Proteins recovered with FLAG-tagged CDK16 from human cancer cells

FLAG-tagged CDK16 was expressed in human cancer cells and pulled down with anti-FLAG antibody, then compared with pull-downs from cells expressing the FLAG tag alone. CDK16 is a PCTAIRE kinase within the CDK14–18 subfamily of cyclin-dependent kinases, which are activated by cyclin Y. The study links CDK16 and CDK18 to nuclear pore function and DNA repair in liver cancer.

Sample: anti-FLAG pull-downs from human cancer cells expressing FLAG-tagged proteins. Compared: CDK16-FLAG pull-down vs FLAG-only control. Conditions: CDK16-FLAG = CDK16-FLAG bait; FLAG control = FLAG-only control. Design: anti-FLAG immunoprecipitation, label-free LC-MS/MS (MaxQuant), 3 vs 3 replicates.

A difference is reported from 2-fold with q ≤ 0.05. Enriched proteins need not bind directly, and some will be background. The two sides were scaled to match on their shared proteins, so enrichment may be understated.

Of 2205 proteins compared, 1 was enriched.

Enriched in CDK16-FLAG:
gene	protein name	fold change	replicates agreeing	q
CDK16	Cyclin-dependent kinase 16	1200×	3/3	0.002

The bait, CDK16, is strongly enriched over the tag-only control. Known partners such as cyclin Y do not pass the enrichment test, so stable interactors may be below detection in this experiment.